## PE 17:0_22:6

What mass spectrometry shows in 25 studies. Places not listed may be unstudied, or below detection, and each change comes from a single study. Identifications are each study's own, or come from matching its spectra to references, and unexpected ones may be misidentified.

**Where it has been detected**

- heart (Mus musculus) — 4 studies
- liver (Mus musculus) — 4 studies
- blood plasma (Mus musculus) — 3 studies
- bone marrow-derived macrophages (Mus musculus) — 2 studies
- basal ganglia (Mus musculus) — 2 studies
- cerebellum (Mus musculus) — 2 studies
- cerebral cortex (Mus musculus) — 2 studies
- hippocampus (Mus musculus) — 2 studies
- hypothalamus (Mus musculus) — 2 studies
- medulla (Mus musculus) — 2 studies
- midbrain (Mus musculus) — 2 studies
- olfactory bulb (Mus musculus) — 2 studies
- pons (Mus musculus) — 2 studies
- thalamus (Mus musculus) — 2 studies
- skeletal muscle (Danio rerio) — 1 study
- blood plasma (Homo sapiens) — 1 study
- MCF-7 cells (Homo sapiens) — 1 study
- T-47D cells (Homo sapiens) — 1 study
- A549 cells (Homo sapiens) — 1 study
- dorsolateral prefrontal cortex (Homo sapiens) — 1 study
- HT-1080 cells (Homo sapiens) — 1 study
- brain (Mus musculus) — 1 study
- brown adipose tissue (Mus musculus) — 1 study
- eye (Mus musculus) — 1 study
- kidney (Mus musculus) — 1 study
- skeletal muscle (Mus musculus) — 1 study
- small intestine (Mus musculus) — 1 study
- retina (Mus musculus) — 1 study
- lung airways (Mus musculus) — 1 study
- heart ventricle (Mus musculus) — 1 study
- liver tumor (Mus musculus) — 1 study
- gastrocnemius muscle (Rattus norvegicus) — 1 study
- heart (Rattus norvegicus) — 1 study
- liver (Rattus norvegicus) — 1 study
- brown adipose tissue (Rattus norvegicus) — 1 study

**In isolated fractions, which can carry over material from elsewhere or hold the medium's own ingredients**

- heart, mitochondria (Mus musculus) — 1 study
- skeletal muscle, mitochondria (Mus musculus) — 1 study
- kidney cortex, mitochondria (Rattus norvegicus) — 1 study

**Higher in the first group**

- blood plasma of adult male FVB/NJ mice; streptozotocin-induced diabetes (16 weeks) vs non-diabetic vehicle: 2.3-fold (n=6)
- bone marrow-derived macrophages from male C57BL/6J mice; TLR7 ligand (48 h) vs untreated: quantified only in TLR7 (n=4)
- bone marrow-derived macrophages from male C57BL/6J mice; TLR3 ligand (48 h) vs no ligand, both preloaded with acetylated LDL: 1.6-fold (n=4)
- bone marrow-derived macrophages differentiated in culture from C57BL/6J mice; TLR2 ligand (24 h) vs untreated: 1.9-fold (n=4)
- bone marrow-derived macrophages differentiated in culture from C57BL/6J mice; TLR3 ligand (24 h) vs untreated: 1.6-fold (n=4)
- bone marrow-derived macrophages differentiated in culture from C57BL/6J mice; TLR4 ligand (24 h) vs untreated: 1.9-fold (n=4)
- bone marrow-derived macrophages differentiated in culture from C57BL/6J mice; TLR7 ligand (24 h) vs untreated: 2-fold (n=4); this study has 6 more such comparisons
- bone marrow-derived macrophages from C57BL/6J mice; TLR2 ligand (48 h) vs untreated, TRIF knockout: 1.7-fold (n=4)
- bone marrow-derived macrophages from C57BL/6J mice; TLR3 ligand (48 h) vs untreated, TRIF knockout: 2.3-fold (n=4)
- bone marrow-derived macrophages from C57BL/6J mice; TLR4 ligand (48 h) vs untreated, TRIF knockout: 1.9-fold (n=3)
- bone marrow-derived macrophages from C57BL/6J mice; TLR2 ligand (48 h) vs untreated: 1.8-fold (n=4)
- bone marrow-derived macrophages from C57BL/6J mice; TLR3 ligand (48 h) vs untreated: 1.8-fold (n=4)
- bone marrow-derived macrophages from C57BL/6J mice; TLR4 ligand (48 h) vs untreated: 3-fold (n=4)
- bone marrow-derived macrophages from C57BL/6J mice; TLR7 ligand (48 h) vs untreated: 1.5-fold (n=4); this study has 2 more such comparisons
- bone marrow-derived macrophages from C57BL/6J mice, wild-type; interferon-beta vs untreated: 2.1-fold (n=4)
- bone marrow-derived macrophages from C57BL/6J mice, wild-type; interferon-gamma vs untreated: 1.6-fold (n=4)
- bone marrow-derived macrophages from C57BL/6J mice, wild-type; TLR3 ligand vs untreated: 1.9-fold (n=4)
- bone marrow-derived macrophages from C57BL/6J mice, wild-type; TLR4 ligand vs untreated: 2.5-fold (n=4); this study has 4 more such comparisons
- bone marrow-derived macrophages from mice; LPS plus IFNγ vs untreated: 2.7-fold (n=4)
- human MCF-7 breast cancer cells; giredestrant (14 days) vs DMSO: 1.5-fold (n=4)

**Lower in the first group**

- atria of approximately 20-week-old female FVB/N mice; dnPI3K transgene (homozygous) vs non-transgenic, females: 1.5-fold (n=10)
- blood plasma of 26-week-old female mice; alkylglycerol diet vs standard chow, in dilated cardiomyopathy: 1.8-fold (n=7)
- liver of 8-10 week old male C57BL/6J mice; Fads2 knockout vs wild type: 1.8-fold (n=3)

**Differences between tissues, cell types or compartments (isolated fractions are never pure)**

- brain regions of 92-week-old wild-type C57BL/6N mice; olfactory bulb vs cerebral cortex: 1.6-fold lower (n=15)